== PC 21:0_18:1 ==

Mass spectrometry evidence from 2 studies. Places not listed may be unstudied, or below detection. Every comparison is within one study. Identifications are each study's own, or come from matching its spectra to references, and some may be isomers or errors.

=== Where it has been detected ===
• basal ganglia (Mus musculus); 2 studies
• cerebellum (Mus musculus); 2 studies
• medulla (Mus musculus); 2 studies
• midbrain (Mus musculus); 2 studies
• pons (Mus musculus); 2 studies
• thalamus (Mus musculus); 2 studies
• cerebral cortex (Mus musculus); 1 study
• hippocampus (Mus musculus); 1 study
• hypothalamus (Mus musculus); 1 study
• olfactory bulb (Mus musculus); 1 study

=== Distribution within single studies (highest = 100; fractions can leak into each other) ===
• Mus musculus: medulla 100, pons 82, thalamus 55, cerebellum 45, down to olfactory bulb 12

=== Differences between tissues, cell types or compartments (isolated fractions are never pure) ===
• cerebellum vs cerebral cortex, in brain regions of 92-week-old wild-type C57BL/6N mice: 2.6× higher (n=16)